Title: LOC100802752 (glucomannan 4-beta-mannosyltransferase) in Glycine max [I1LKW4]

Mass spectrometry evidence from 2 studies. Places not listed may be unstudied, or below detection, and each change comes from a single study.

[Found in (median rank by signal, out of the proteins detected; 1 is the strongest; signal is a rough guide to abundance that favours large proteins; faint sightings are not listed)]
  root | no. 3000 of 5500 (1 study)
  leaf | no. 4300 of 7200 (1 study)

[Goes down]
  roots including hypocotyl of 4-day-old soybean seedlings, cultivar Enrei; flooding (2 days) vs non-flooded, in wild type: 15x (n=3)
  roots including hypocotyl of 4-day-old soybean seedlings, flooding-tolerant mutant line; flooding (2 days) vs non-flooded, in mutant line: quantified only in Mutant control (n=3)